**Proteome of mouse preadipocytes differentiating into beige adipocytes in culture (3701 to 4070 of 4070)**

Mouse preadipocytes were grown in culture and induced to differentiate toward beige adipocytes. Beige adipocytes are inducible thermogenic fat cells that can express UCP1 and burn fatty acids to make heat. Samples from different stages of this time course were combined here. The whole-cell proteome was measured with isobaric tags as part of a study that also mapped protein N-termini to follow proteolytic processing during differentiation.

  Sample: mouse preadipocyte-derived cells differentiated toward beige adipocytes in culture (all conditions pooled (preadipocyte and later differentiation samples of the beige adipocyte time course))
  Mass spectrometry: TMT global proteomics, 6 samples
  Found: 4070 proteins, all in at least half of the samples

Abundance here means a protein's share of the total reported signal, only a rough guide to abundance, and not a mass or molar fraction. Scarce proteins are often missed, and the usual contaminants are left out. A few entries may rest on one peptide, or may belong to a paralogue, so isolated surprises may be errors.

| Gene | Name | Abundance (ppm) |
| --- | --- | --- |
| Nopchap1 | NOP protein chaperone 1 | 3.5 |
| Arhgef28 | Rho guanine nucleotide exchange factor 28 | 3.5 |
| Sec13 | Protein SEC13 homolog | 3.4 |
| Stx16 | Syntaxin-16 | 3.4 |
| Ltv1 | Protein LTV1 homolog | 3.4 |
| Rbm47 | RNA-binding protein 47 | 3.4 |
| Kif20a | Kinesin-like protein KIF20A | 3.4 |
| Ist1 | IST1 homolog | 3.4 |
| Erlin1 | Erlin-1 | 3.4 |
| Ppp1r3d | Protein phosphatase 1 regulatory subunit | 3.4 |
| Ubl7 | Ubiquitin-like protein 7 | 3.4 |
| Plekhg5 | Pleckstrin homology domain-containing family G member 5 | 3.4 |
| Map2k7 | Dual specificity mitogen-activated protein kinase kinase 7 | 3.3 |
| Unc119b | Protein unc-119 homolog B | 3.3 |
| Pkd2 | Polycystin-2 | 3.3 |
| Cby1 | Protein chibby homolog 1 | 3.3 |
| Impdh1 | Inosine-5'-monophosphate dehydrogenase | 3.3 |
| Fhip1b | FHF complex subunit HOOK-interacting protein 1B | 3.3 |
| Chchd7 | Coiled-coil-helix-coiled-coil-helix domain-containing protein 7 | 3.3 |
| Agfg2 | Arf-GAP domain and FG repeat-containing protein 2 | 3.3 |
| Eif4ebp2 | Eukaryotic translation initiation factor 4E-binding protein 2 | 3.3 |
| Oasl1 | 2'-5'-oligoadenylate synthase-like protein 1 | 3.2 |
| Cntrob | Centrobin | 3.2 |
| RtcA | RNA 3'-terminal phosphate cyclase | 3.2 |
| Exoc1 | Exocyst complex component 1 | 3.2 |
| Mylk | Myosin light chain kinase, smooth muscle | 3.2 |
| Col3a1 | Collagen alpha-1(III) chain | 3.2 |
| Fgd6 | FYVE, RhoGEF and PH domain-containing protein 6 | 3.2 |
| Stk3 | Serine/threonine-protein kinase 3 | 3.2 |
| Tab3 | TGF-beta-activated kinase 1 and MAP3K7-binding protein 3 | 3.1 |
| Rad21 | Double-strand-break repair protein rad21 homolog | 3.1 |
| Ppp4r3b | Serine/threonine-protein phosphatase 4 regulatory subunit 3B | 3.1 |
| Aldh7a1 | Alpha-aminoadipic semialdehyde dehydrogenase | 3.1 |
| Tulp4 | Tubby-related protein 4 | 3.1 |
| Cant1 | Soluble calcium-activated nucleotidase 1 | 3.1 |
| Lacc1 | Purine nucleoside phosphorylase LACC1 | 3.1 |
| Shroom4 | Protein Shroom4 | 3.1 |
| C2cd2l | Phospholipid transfer protein C2CD2L | 3.1 |
| Rac1 | Ras-related C3 botulinum toxin substrate 1 | 3.1 |
| Cdc40 | Pre-mRNA-processing factor 17 | 3 |
| Hykk | Hydroxylysine kinase | 3 |
| Clmp | CXADR-like membrane protein | 3 |
| Usp6nl | USP6 N-terminal-like protein | 3 |
| Npr3 | Atrial natriuretic peptide receptor 3 | 3 |
| Rcn1 | Reticulocalbin-1 | 3 |
| Dhrs11 | Dehydrogenase/reductase SDR family member 11 | 3 |
| Hmgxb4 | HMG box domain containing 4 | 3 |
| Rab5a | Ras-related protein Rab-5A | 3 |
| Oasl2 | 2'-5'-oligoadenylate synthase-like protein 2 | 3 |
| Bcat1 | Branched-chain-amino-acid aminotransferase, cytosolic | 3 |
| Ambra1 | Activating molecule in BECN1-regulated autophagy protein 1 | 3 |
| Smg8 | Nonsense-mediated mRNA decay factor SMG8 | 2.9 |
| Layn | Layilin | 2.9 |
| Rnd3 | Rho-related GTP-binding protein RhoE | 2.9 |
| Ttc3 | E3 ubiquitin-protein ligase TTC3 | 2.9 |
| Trim11 | E3 ubiquitin-protein ligase TRIM11 | 2.9 |
| Bub1b | Mitotic checkpoint serine/threonine-protein kinase BUB1 beta | 2.9 |
| Zgpat | Zinc finger CCCH-type with G patch domain-containing protein | 2.9 |
| Chdh | Choline dehydrogenase, mitochondrial | 2.9 |
| Rlig1 | RNA ligase 1 | 2.9 |
| Lnx2 | Ligand of Numb protein X 2 | 2.9 |
| Ahsa1 | Activator of 90 kDa heat shock protein ATPase homolog 1 | 2.8 |
| Fbrs | Probable fibrosin-1 | 2.8 |
| Fam133b | Protein FAM133B | 2.8 |
| Bud13 | BUD13 homolog | 2.8 |
| R3hdm1 | R3H domain containing 1 | 2.8 |
| Acd | Adrenocortical dysplasia protein | 2.8 |
| Mbd6 | Methyl-CpG-binding domain protein 6 | 2.8 |
| Scand1 | SCAN domain-containing protein 1 | 2.8 |
| Dnase2 | Deoxyribonuclease-2-alpha | 2.7 |
| Rab33b | Ras-related protein Rab-33B | 2.7 |
| Ralgapa1 | Ral GTPase-activating protein subunit alpha-1 | 2.7 |
| Hdac2 | Histone deacetylase 2 | 2.7 |
| Armc1 | Armadillo repeat-containing protein 1 | 2.7 |
| Smim20 | Small integral membrane protein 20 | 2.7 |
| Aggf1 | Angiogenic factor with G patch and FHA domains 1 | 2.7 |
| Rtkn | Rhotekin | 2.7 |
| Slc25a22 | Mitochondrial glutamate carrier 1 | 2.7 |
| Unk | RING finger protein unkempt homolog | 2.7 |
| Eif2b1 | Translation initiation factor eIF2B subunit alpha | 2.7 |
| Phf1 | PHD finger protein 1 | 2.7 |
| Asxl2 | Putative Polycomb group protein ASXL2 | 2.6 |
| Ajuba | LIM domain-containing protein ajuba | 2.6 |
| Wdr46 | WD repeat-containing protein 46 | 2.6 |
| Nop53 | Ribosome biogenesis protein NOP53 | 2.6 |
| Ankrd50 | Ankyrin repeat domain 50 | 2.6 |
| Syne2 | Nesprin-2 | 2.6 |
| Tstd3 | Thiosulfate sulfurtransferase/rhodanese-like domain-containing protein 3 | 2.6 |
| Ino80 | Chromatin-remodeling ATPase INO80 | 2.6 |
| Poldip2 | Polymerase delta-interacting protein 2 | 2.6 |
| Tstd2 | Thiosulfate sulfurtransferase/rhodanese-like domain-containing protein 2 | 2.6 |
| Asns | Asparagine synthetase [glutamine-hydrolyzing] | 2.6 |
| Sccpdh | Saccharopine dehydrogenase-like oxidoreductase | 2.6 |
| Clec16a | Protein CLEC16A | 2.6 |
| Dusp23 | Dual specificity protein phosphatase 23 | 2.6 |
| Sapcd2 | Suppressor APC domain-containing protein 2 | 2.6 |
| Alad | Delta-aminolevulinic acid dehydratase | 2.6 |
| Clic4 | Chloride intracellular channel protein 4 | 2.6 |
| Hnrnph3 | Heterogeneous nuclear ribonucleoprotein H3 | 2.5 |
| Smim19 | Small integral membrane protein 19 | 2.5 |
| Cep192 | Centrosomal protein 192 | 2.5 |
| Evx1 | Even-skipped homeobox 1 | 2.5 |
| Pogz | Pogo transposable element with ZNF domain | 2.5 |
| Rubcn | Run domain Beclin-1-interacting and cysteine-rich domain-containing protein | 2.5 |
| Crocc | Rootletin | 2.5 |
| Prp4k | Serine/threonine-protein kinase PRP4 homolog | 2.5 |
| Znf318 | Zinc finger protein 318 | 2.5 |
| Cdk7 | Cyclin-dependent kinase 7 | 2.5 |
| Limch1 | LIM and calponin homology domains-containing protein 1 | 2.5 |
| Mlxip | MLX-interacting protein | 2.5 |
| Spout1 | 28S rRNA (uridine-N(3))-methyltransferase | 2.4 |
| Rasa2 | Ras GTPase-activating protein 2 | 2.4 |
| Trappc8 | Trafficking protein particle complex 8 | 2.4 |
| Prrg1 | Proline rich Gla (G-carboxyglutamic acid) 1 | 2.4 |
| Mea1 | Male-enhanced antigen 1 | 2.4 |
| Hmces | Abasic site processing protein HMCES | 2.4 |
| Actr1b | Beta-centractin | 2.4 |
| Nedd1 | Protein NEDD1 | 2.4 |
| Cpsf1 | Cleavage and polyadenylation specificity factor subunit 1 | 2.4 |
| Nes | Nestin | 2.4 |
| Ino80b | INO80 complex subunit B | 2.4 |
| Rassf7 | Ras association domain-containing protein 7 | 2.4 |
| Abhd6 | Monoacylglycerol lipase ABHD6 | 2.4 |
| Ccl7 | C-C motif chemokine 7 | 2.4 |
| Supt20 | SPT20 SAGA complex component | 2.3 |
| Dhrs4 | Dehydrogenase/reductase SDR family member 4 | 2.3 |
| Tsc22d1 | TSC22 domain family protein 1 | 2.3 |
| Cnnm4 | Metal transporter CNNM4 | 2.3 |
| Ech1 | Delta(3,5)-Delta(2,4)-dienoyl-CoA isomerase, mitochondrial | 2.3 |
| Gosr1 | Golgi SNAP receptor complex member 1 | 2.3 |
| Dmtn | Dematin | 2.3 |
| Ccdc82 | Coiled-coil domain-containing protein 82 | 2.3 |
| Dock11 | Dedicator of cytokinesis protein 11 | 2.3 |
| Hdac5 | Histone deacetylase 5 | 2.3 |
| Dnm1 | Dynamin-1 | 2.3 |
| Birc6 | Dual E2 ubiquitin-conjugating enzyme/E3 ubiquitin-protein ligase BIRC6 | 2.3 |
| Ctdsp1 | Carboxy-terminal domain RNA polymerase II polypeptide A small phosphatase 1 | 2.3 |
| Flii | Protein flightless-1 homolog | 2.3 |
| Postn | Periostin | 2.3 |
| Srebf2 | Sterol regulatory element-binding protein 2 | 2.3 |
| Rnf169 | E3 ubiquitin-protein ligase RNF169 | 2.3 |
| Araf | Serine/threonine-protein kinase A-Raf | 2.3 |
| Lzts3 | Leucine zipper putative tumor suppressor 3 | 2.3 |
| Cenpf | Centromere protein F | 2.3 |
| Q8C1L7 | 40S ribosomal protein S21 | 2.2 |
| Ptar1 | Protein prenyltransferase alpha subunit repeat containing 1 | 2.2 |
| Snrnp48 | U11/U12 small nuclear ribonucleoprotein 48 kDa protein | 2.2 |
| Pbdc1 | Protein PBDC1 | 2.2 |
| Kansl1 | KAT8 regulatory NSL complex subunit 1 | 2.2 |
| Cit | Citron Rho-interacting kinase | 2.2 |
| Ubald2 | UBA-like domain-containing protein 2 | 2.2 |
| Nup88 | Nuclear pore complex protein Nup88 | 2.2 |
| Pcdhgc5 | Protocadherin gamma-C5 | 2.2 |
| Zfp971 | Zinc finger protein 971 | 2.2 |
| Synm | Synemin | 2.2 |
| Eaf2 | ELL-associated factor 2 | 2.2 |
| Ints1 | Integrator complex subunit 1 | 2.2 |
| Irf3 | Interferon regulatory factor 3 | 2.1 |
| Parp12 | Protein mono-ADP-ribosyltransferase PARP12 | 2.1 |
| Ubqln2 | Ubiquilin-2 | 2.1 |
| Prpf19 | Pre-mRNA-processing factor 19 | 2.1 |
| Lrrc7 | Leucine-rich repeat-containing protein 7 | 2.1 |
| Slc4a8 | Electroneutral sodium bicarbonate exchanger 1 | 2.1 |
| Ankrd16 | Ankyrin repeat domain-containing protein 16 | 2.1 |
| Talpid3 | Protein TALPID3 | 2.1 |
| Arhgap17 | Rho GTPase-activating protein 17 | 2.1 |
| Brca1 | Breast cancer type 1 susceptibility protein homolog | 2.1 |
| Tcirg1 | V-type proton ATPase subunit a | 2 |
| P3h1 | Prolyl 3-hydroxylase 1 | 2 |
| Ly6a | Lymphocyte antigen 6A-2/6E-1 | 2 |
| Rab5b | Ras-related protein Rab-5B | 2 |
| Sh3bp5 | SH3 domain-binding protein 5 | 2 |
| Noc4l | Nucleolar complex protein 4 homolog | 2 |
| Ctso | Cathepsin O | 2 |
| Cnp | 2',3'-cyclic-nucleotide 3'-phosphodiesterase | 2 |
| Kctd12 | BTB/POZ domain-containing protein KCTD12 | 2 |
| Nup155 | Nuclear pore complex protein Nup155 | 2 |
| Tnfrsf1b | Tumor necrosis factor receptor superfamily member 1B | 2 |
| Pde12 | 2',5'-phosphodiesterase 12 | 2 |
| Trip6 | Thyroid receptor-interacting protein 6 | 2 |
| Capn1 | Calpain-1 catalytic subunit | 2 |
| Xpo5 | Exportin-5 | 2 |
| Hmbs | Porphobilinogen deaminase | 2 |
| Prorsd1 | Prolyl-tRNA synthetase associated domain-containing protein 1 | 1.9 |
| Arl3 | ADP-ribosylation factor-like protein 3 | 1.9 |
| Stk25 | Serine/threonine-protein kinase 25 | 1.9 |
| Nfkb2 | Nuclear factor NF-kappa-B p100 subunit | 1.9 |
| Alg13 | UDP-N-acetylglucosamine transferase subunit ALG13 | 1.9 |
| Plxnd1 | Plexin-D1 | 1.9 |
| Rad18 | E3 ubiquitin-protein ligase RAD18 | 1.9 |
| Znf330 | Zinc finger protein 330 | 1.9 |
| Magoh | Protein mago nashi homolog | 1.9 |
| Prss23 | Serine protease 23 | 1.9 |
| Jund | Transcription factor JunD | 1.9 |
| Pold3 | DNA polymerase delta subunit 3 | 1.9 |
| Sdhaf1 | Succinate dehydrogenase assembly factor 1, mitochondrial | 1.9 |
| Get3 | ATPase GET3 | 1.9 |
| Tp53rkb | EKC/KEOPS complex subunit Tp53rkb | 1.9 |
| Mcm3ap | Germinal-center associated nuclear protein | 1.9 |
| Smg7 | Nonsense-mediated mRNA decay factor SMG7 | 1.9 |
| Pum3 | Pumilio homolog 3 | 1.9 |
| Rdh13 | Retinol dehydrogenase 13 | 1.9 |
| Lypla1 | Acyl-protein thioesterase 1 | 1.9 |
| Ndufa5 | NADH dehydrogenase [ubiquinone] 1 alpha subcomplex subunit 5 | 1.8 |
| Rnaseh2b | Ribonuclease H2 subunit B | 1.8 |
| Bcas3 | BCAS3 microtubule associated cell migration factor | 1.8 |
| Anxa7 | Annexin A7 | 1.8 |
| Cmc4 | Cx9C motif-containing protein 4 | 1.8 |
| LRWD1 | Leucine-rich repeat and WD repeat-containing protein 1 | 1.8 |
| Myo1e | Unconventional myosin-Ie | 1.8 |
| Vps13d | Vacuolar protein sorting 13D | 1.8 |
| Foxo3 | Forkhead box protein O3 | 1.8 |
| Ythdc2 | 3'-5' RNA helicase YTHDC2 | 1.8 |
| Cstf1 | Cleavage stimulation factor subunit 1 | 1.7 |
| Hmgcr | 3-hydroxy-3-methylglutaryl-coenzyme A reductase | 1.7 |
| Wee1 | Wee1-like protein kinase | 1.7 |
| Ak6 | Adenylate kinase isoenzyme 6 | 1.7 |
| Bcl9 | B-cell CLL/lymphoma 9 protein | 1.7 |
| Snx7 | Sorting nexin-7 | 1.7 |
| Vps51 | Vacuolar protein sorting-associated protein 51 homolog | 1.7 |
| Rgl2 | Ral guanine nucleotide dissociation stimulator-like 2 | 1.7 |
| Cdk5rap3 | CDK5 regulatory subunit-associated protein 3 | 1.7 |
| Sgcd | Delta-sarcoglycan | 1.7 |
| Ccdc97 | Coiled-coil domain-containing protein 97 | 1.7 |
| Atf3 | Cyclic AMP-dependent transcription factor ATF-3 | 1.7 |
| Elp2 | Elongator complex protein 2 | 1.7 |
| Unc45a | Protein unc-45 homolog A | 1.7 |
| Sptlc3 | Serine palmitoyltransferase 3 | 1.6 |
| Ppp1r35 | Protein phosphatase 1 regulatory subunit 35 | 1.6 |
| Kctd5 | BTB/POZ domain-containing protein KCTD5 | 1.6 |
| Ddit4 | DNA damage-inducible transcript 4 protein | 1.6 |
| Puf60 | Poly(U)-binding-splicing factor PUF60 | 1.6 |
| Leng8 | Leukocyte receptor cluster (LRC) member 8 | 1.6 |
| Cep350 | Centrosome-associated protein 350 | 1.6 |
| Snx21 | Sorting nexin family member 21 | 1.6 |
| Pcyox1 | Prenylcysteine oxidase 1 | 1.6 |
| Nthl1 | Endonuclease III-like protein 1 | 1.6 |
| Card19 | Caspase recruitment domain-containing protein 19 | 1.6 |
| Kdm7a | Lysine-specific demethylase 7A | 1.6 |
| Trex1 | Three-prime repair exonuclease 1 | 1.5 |
| Rab6a | Ras-related protein Rab-6A | 1.5 |
| Gemin2 | Gem-associated protein 2 | 1.5 |
| Zxdc | Zinc finger protein ZXDC | 1.5 |
| Ezh2 | Histone-lysine N-methyltransferase EZH2 | 1.5 |
| Txnip | Thioredoxin-interacting protein | 1.5 |
| Bpnt1 | 3'(2'),5'-bisphosphate nucleotidase 1 | 1.5 |
| Tatdn1 | Deoxyribonuclease TATDN1 | 1.5 |
| Tnks | Poly [ADP-ribose] polymerase tankyrase-1 | 1.5 |
| Tep1 | Telomerase protein component 1 | 1.5 |
| Washc5 | WASH complex subunit 5 | 1.4 |
| Derl1 | Derlin-1 | 1.4 |
| Slu7 | Pre-mRNA-splicing factor SLU7 | 1.4 |
| Mars2 | Methionine--tRNA ligase, mitochondrial | 1.4 |
| Plekhf1 | Pleckstrin homology domain-containing family F member 1 | 1.4 |
| Scaf1 | Splicing factor, arginine/serine-rich 19 | 1.4 |
| Slc38a9 | Neutral amino acid transporter 9 | 1.4 |
| Babam1 | BRISC and BRCA1-A complex member 1 | 1.4 |
| Eif2s1 | Eukaryotic translation initiation factor 2 subunit 1 | 1.4 |
| Ctbp2 | C-terminal-binding protein 2 | 1.4 |
| Sec63 | Translocation protein SEC63 homolog | 1.4 |
| Atf1 | Cyclic AMP-dependent transcription factor ATF-1 | 1.4 |
| Fanca | Fanconi anemia group A protein homolog | 1.4 |
| Prkce | Protein kinase C epsilon type | 1.4 |
| Lancl2 | LanC-like protein 2 | 1.4 |
| Bcorl1 | BCL-6 corepressor-like protein 1 | 1.4 |
| Eif4g3 | Eukaryotic translation initiation factor 4 gamma 3 | 1.3 |
| Ltbr | Tumor necrosis factor receptor superfamily member 3 | 1.3 |
| Tmem209 | Transmembrane protein 209 | 1.3 |
| Tmem192 | Transmembrane protein 192 | 1.3 |
| Ube4a | Ubiquitin conjugation factor E4 A | 1.3 |
| Mitd1 | MIT domain-containing protein 1 | 1.3 |
| Rpusd1 | RNA pseudouridylate synthase domain-containing protein 1 | 1.3 |
| Tet2 | Methylcytosine dioxygenase TET2 | 1.3 |
| Epm2aip1 | EPM2A-interacting protein 1 | 1.3 |
| Cd2bp2 | CD2 antigen cytoplasmic tail-binding protein 2 | 1.3 |
| Bcl2l1 | Bcl-2-like protein 1 | 1.3 |
| Notumos | Uncharacterized protein | 1.3 |
| Dohh | Deoxyhypusine hydroxylase | 1.3 |
| Atp5mk | ATP synthase F(0) complex subunit k, mitochondrial | 1.3 |
| Tcf7l2 | Transcription factor 7-like 2 | 1.2 |
| Cep63 | Centrosomal protein of 63 kDa | 1.2 |
| Abi3 | ABI gene family member 3 | 1.2 |
| Srpra | Signal recognition particle receptor subunit alpha | 1.2 |
| Arhgdib | Rho GDP-dissociation inhibitor 2 | 1.2 |
| Cers5 | Ceramide synthase 5 | 1.2 |
| Ube2q1 | Ubiquitin-conjugating enzyme E2 Q1 | 1.2 |
| Arl8a | ADP-ribosylation factor-like protein 8A | 1.2 |
| Gm20521 | Bcl-2-like protein 2 | 1.1 |
| Letm1 | Mitochondrial proton/calcium exchanger protein | 1.1 |
| Ccnt2 | Cyclin-T2 | 1.1 |
| Rxra | Retinoic acid receptor RXR-alpha | 1.1 |
| Magi2 | Membrane-associated guanylate kinase, WW and PDZ domain-containing protein 2 | 1.1 |
| Snx16 | Sorting nexin-16 | 1.1 |
| Cpe | Carboxypeptidase E | 1.1 |
| Fgf1 | Fibroblast growth factor 1 | 1.1 |
| Pgghg | Protein-glucosylgalactosylhydroxylysine glucosidase | 1.1 |
| N4bp3 | NEDD4-binding protein 3 | 1.1 |
| Mgat2 | Alpha-1,6-mannosyl-glycoprotein 2-beta-N-acetylglucosaminyltransferase | 1.1 |
| Rgl1 | Ral guanine nucleotide dissociation stimulator-like 1 | 1.1 |
| Prdx2 | Peroxiredoxin-2 | 1 |
| Keap1 | Kelch-like ECH-associated protein 1 | 1 |
| Gtf3c4 | General transcription factor 3C polypeptide 4 | 1 |
| Ppil4 | Peptidyl-prolyl cis-trans isomerase-like 4 | 1 |
| Hibadh | 3-hydroxyisobutyrate dehydrogenase, mitochondrial | 1 |
| Shmt1 | Serine hydroxymethyltransferase, cytosolic | 1 |
| Ostf1 | Osteoclast-stimulating factor 1 | 1 |
| Wdr19 | WD repeat-containing protein 19 | 1 |
| Psmd12 | 26S proteasome non-ATPase regulatory subunit 12 | 1 |
| Rpgrip1l | Protein fantom | 0.99 |
| Neurl1b | E3 ubiquitin-protein ligase NEURL1B | 0.98 |
| Ubr3 | E3 ubiquitin-protein ligase UBR3 | 0.97 |
| Dbil5 | Diazepam-binding inhibitor-like 5 | 0.97 |
| Gga1 | ADP-ribosylation factor-binding protein GGA1 | 0.96 |
| Znf574 | Zinc finger protein 574 | 0.96 |
| Eftud2 | 116 kDa U5 small nuclear ribonucleoprotein component | 0.96 |
| Atad5 | ATPase family AAA domain-containing protein 5 | 0.95 |
| Clstn1 | Calsyntenin-1 | 0.94 |
| Lsm4 | U6 snRNA-associated Sm-like protein LSm4 | 0.94 |
| Phykpl | 5-phosphohydroxy-L-lysine phospho-lyase | 0.94 |
| Atg13 | Autophagy-related protein 13 | 0.93 |
| Ubn1 | Ubinuclein-1 | 0.93 |
| Selenoi | Ethanolaminephosphotransferase 1 | 0.92 |
| Cog8 | Conserved oligomeric Golgi complex subunit 8 | 0.92 |
| Adat3 | Probable inactive tRNA-specific adenosine deaminase-like protein 3 | 0.88 |
| Trak2 | Trafficking protein, kinesin binding 2 | 0.88 |
| Zfpm2 | Zinc finger protein ZFPM2 | 0.86 |
| Sirt4 | NAD-dependent protein lipoamidase sirtuin-4, mitochondrial | 0.85 |
| Ccdc102a | Coiled-coil domain-containing protein 102A | 0.85 |
| Adnp2 | Activity-dependent neuroprotector homeobox protein 2 | 0.85 |
| Lamtor3 | Ragulator complex protein LAMTOR3 | 0.84 |
| Cndp2 | Cytosolic non-specific dipeptidase | 0.84 |
| Gabpa | GA-binding protein alpha chain | 0.84 |
| Ctsc | Dipeptidyl peptidase 1 | 0.83 |
| Fars2 | Phenylalanine--tRNA ligase, mitochondrial | 0.79 |
| Tbc1d22a | TBC1 domain family member 22A | 0.76 |
| Ube3c | Ubiquitin-protein ligase E3C | 0.76 |
| Crtc1 | CREB-regulated transcription coactivator 1 | 0.75 |
| Ngdn | Neuroguidin | 0.74 |
| Polr3e | DNA-directed RNA polymerase III subunit RPC5 | 0.73 |
| Itpr1 | Inositol 1,4,5-trisphosphate-gated calcium channel ITPR1 | 0.73 |
| Ice1 | Little elongation complex subunit 1 | 0.69 |
| A0A140DKP8 | Gag | 0.67 |
| Cept1 | Choline/ethanolaminephosphotransferase 1 | 0.65 |
| Ostm1 | Osteopetrosis-associated transmembrane protein 1 | 0.64 |
| Nbn | Nibrin | 0.62 |
| Rabl6 | Rab-like protein 6 | 0.62 |
| Rab21 | Ras-related protein Rab-21 | 0.56 |
| Lamtor2 | Ragulator complex protein LAMTOR2 | 0.55 |
| Chmp5 | Charged multivesicular body protein 5 | 0.53 |
| Idi1 | Isopentenyl-diphosphate Delta-isomerase 1 | 0.51 |
| Q922M7 | Ashwin | 0.49 |
| Klf9 | Krueppel-like factor 9 | 0.44 |
| Rprd1b | Regulation of nuclear pre-mRNA domain-containing protein 1B | 0.42 |
| Usp36 | Ubiquitin carboxyl-terminal hydrolase 36 | 0.42 |
| Bicra | BRD4-interacting chromatin-remodeling complex-associated protein | 0.41 |
| Haus3 | HAUS augmin-like complex subunit 3 | 0.41 |
| Tinagl1 | Tubulointerstitial nephritis antigen-like | 0.41 |
| Stard5 | StAR-related lipid transfer protein 5 | 0.41 |
| Atpsckmt | ATP synthase subunit C lysine N-methyltransferase | 0.4 |
| Tob1 | Protein Tob1 | 0.4 |
| Gnai1 | Guanine nucleotide-binding protein G(i) subunit alpha-1 | 0.4 |
| Gpn1 | GPN-loop GTPase 1 | 0.4 |
| Eif1 | Eukaryotic translation initiation factor 1 | 0.4 |
| Gm3604 | Predicted gene 3604 | 0.4 |
| Lsm6 | U6 snRNA-associated Sm-like protein LSm6 | 0.4 |
| Bak1 | Bcl-2 homologous antagonist/killer | 0.39 |
| Ldlrap1 | Low density lipoprotein receptor adapter protein 1 | 0.38 |
| Alkbh7 | Alpha-ketoglutarate-dependent dioxygenase alkB homolog 7, mitochondrial | 0.32 |
| Cog5 | Conserved oligomeric Golgi complex subunit 5 | 0.26 |
| Aspdh | Aspartate dehydrogenase domain-containing protein | 0.18 |